**Apoc2 – Apolipoprotein C-II, Mus musculus**

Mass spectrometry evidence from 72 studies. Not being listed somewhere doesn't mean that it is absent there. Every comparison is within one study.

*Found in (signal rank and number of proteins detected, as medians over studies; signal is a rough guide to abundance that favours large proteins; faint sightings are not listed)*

blood plasma: rank 100 of 460 (18 studies, middle half 73 to 140)
blood serum: rank 94 of 350 (5 studies, 55 to 170)
blood plasma (Mus musculus with Candida albicans): rank 150 of 450 (1 study)
afferent mesenteric lymph: rank 140 of 330 (1 study)
efferent mesenteric lymph: rank 180 of 350 (1 study)
synovial fluid: rank 440 of 2000 (1 study)
ascites: rank 380 of 1500 (2 studies, 290 to 470)
bloodstream-form parasites (Trypanosoma brucei brucei with Mus musculus): rank 1300 of 5300 (1 study)
skeletal muscle: rank 2200 of 6500 (3 studies, 2100 to 4200)
liver: rank 2100 of 5500 (24 studies, middle half 1500 to 3500)
heart: rank 2000 of 4700 (7 studies, 1400 to 4400)
intestine: rank 2700 of 7800 (2 studies, 780 to 4500)
left ventricle: rank 2600 of 4900 (1 study)
kidney: rank 3200 of 6800 (3 studies, 2400 to 3700)
gonadal white adipocytes: rank 3400 of 7600 (1 study)
left atrium: rank 2900 of 5500 (1 study)
right atrium: rank 3000 of 5500 (1 study)
right ventricle: rank 3200 of 5100 (1 study)
brain: rank 4400 of 8300 (1 study)
spleen: rank 4400 of 6800 (2 studies, 4000 to 4800)
testis: rank 5700 of 9600 (2 studies, 5300 to 6200)

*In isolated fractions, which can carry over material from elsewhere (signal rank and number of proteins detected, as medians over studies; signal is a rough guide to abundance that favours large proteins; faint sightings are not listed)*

blood serum, chylomicrons: rank 5 of 320 (1 study)
blood serum, VLDL: rank 14 of 960 (1 study)
blood plasma, VLDL: rank 6 of 170 (1 study)
blood serum, LDL: rank 10 of 400 (1 study)
blood serum, HDL: rank 16 of 610 (1 study)
blood serum, depleted of abundant proteins: rank 49 of 740 (3 studies, 21 to 50)
blood plasma, extracellular vesicles: rank 150 of 1200 (2 studies, 120 to 170)

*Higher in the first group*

high-fat diet vs chow diet, both without exercise — blood plasma of male C57BL/6J mice — 2.3x (n=11)
17-alpha-estradiol vs control — blood plasma of UM-HET3 mice — 1.8x (n=27)
high-fat diet vs normal chow diet — interscapular brown adipose tissue of mice — 2.8x (n=4)
diet-induced obesity (high-fat diet) vs normal chow control — brown adipose tissue of adult male C57BL/6J mice — 3.4x (n=6)
IMT vs vehicle, both on a high-fat diet — liver tissue of adult male C57BL/6N mice on a high-fat diet — 1.7x (n=3)
high-fat diet vs chow diet, both vehicle-treated — liver tissue of adult male C57BL/6N mice on a high-fat diet vs liver tissue of adult male C57BL/6N mice on a chow diet — 1.8x (n=3)
cold (5 °C) vs thermoneutral (30 °C), 3 weeks — liver of male C57BL/6J mice — 1.9x (n=8)
high-fat diet vs normal chow diet — liver of mice — 1.6x (n=8)
Pkp2 conditional knockout vs control — right ventricle of mice — 2x (n=5)
high-fat diet in low responders vs control diet — subcutaneous white adipose tissue of adult male C57BL/6 mice — 2.6x (n=5)
high-fat diet vs control diet — visceral white adipose tissue of adult male C57BL/6 mice — 3.7x (n=6)
high-fat diet in low responders vs control diet — visceral white adipose tissue of adult male C57BL/6 mice — 4.9x (n=6)

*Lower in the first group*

Candida albicans infection vs naive, in wild-type mice — blood plasma of C57BL/6J wild-type mice — 3.2x (n=6)
yeast infection (72 h) vs naive, in wild-type mice — blood plasma of 8-week-old C57BL/6J wild-type mice — 3.2x (n=6)
5 days after Trypanosoma brucei brucei infection vs before infection, in control Black mice — blood plasma of C57BL/6 (Black) mice — 3.4x (n=4)
12 days after Trypanosoma brucei brucei infection vs before infection, in haptoglobin-knockout mice — blood plasma of haptoglobin-knockout mice — 4.9x (n=3)
malaria-associated ARDS at 7 days post-infection vs uninfected control — serum of adult male DBA/2 mice — 11x (n=4)
malaria-associated ARDS at 9 days post-infection vs uninfected control — serum of adult male DBA/2 mice — 5.3x (n=4)
malaria-associated ARDS at 7 days post-infection vs uninfected control — DTT/ACN-treated serum of adult male DBA/2 mice — 2.9x (n=4)
malaria-associated ARDS at 7 days post-infection vs uninfected control — TCA/acetone-precipitated serum of adult male DBA/2 mice — 12x (n=4)
malaria-associated ARDS at 9 days post-infection vs uninfected control — TCA/acetone-precipitated serum of adult male DBA/2 mice — 7x (n=4)
4 weeks high-fat diet then 4 weeks chow vs 8 weeks regular chow — epididymal visceral white adipose tissue of mice — quantified only in chow 8 wk (n=5)
RDEB vs wild type, 3-4 weeks old — forepaws of mice — quantified only in WT 4 wk (n=3)
heterozygous Chchd10 mutant knock-in vs wild type — heart tissue of mice — 1.5x (n=4)
4 weeks vs 1 week of age — kidney of C57BL/6J mice — 2.5x (n=10)
C26 tumour-bearing cachexia vs PBS control, both vehicle-treated — liver of adult male CD2F1 mice — 2.2x (n=4)
24 h 2D culture of primary hepatocytes vs whole liver — primary hepatocytes isolated from liver of adult male C57BL/6NTac mice and 2D-cultured vs liver of adult male C57BL/6NTac mice — quantified only in Liver (n=8)
4 weeks vs 1 week of age — spleen of C57BL/6J mice — 1.8x (n=10)